Oryza sativa Os02g0521300, Os02g0521300 protein [Q6H563]

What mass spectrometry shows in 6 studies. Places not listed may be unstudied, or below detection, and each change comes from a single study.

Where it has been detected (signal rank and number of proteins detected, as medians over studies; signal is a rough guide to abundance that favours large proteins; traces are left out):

seedling | rank 2400 of 4200 (1 study)
seed | rank 2900 of 6000 (1 study)
leaf | rank 3400 of 7800 (3 studies, 2200 to 7000)
shoot | rank 2700 of 4300 (1 study)
shoot (Oryza sativa with Rhizoctonia solani) | rank 2800 of 4300 (1 study)

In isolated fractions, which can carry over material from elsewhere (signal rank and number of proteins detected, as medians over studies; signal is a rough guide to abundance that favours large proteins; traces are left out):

leaf, plasma membrane | rank 380 of 2000 (1 study)
leaf sheath, plasma membrane | rank 390 of 1900 (1 study)
etiolated seedling, plasma membrane | rank 360 of 1500 (1 study)
shoot, extracellular vesicles | rank 740 of 3900 (1 study)
shoot, extracellular vesicles (Oryza sativa with Rhizoctonia solani) | rank 690 of 3300 (1 study)

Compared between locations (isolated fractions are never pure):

seed vs leaf [Oryza sativa]: 1.5x lower (n=3)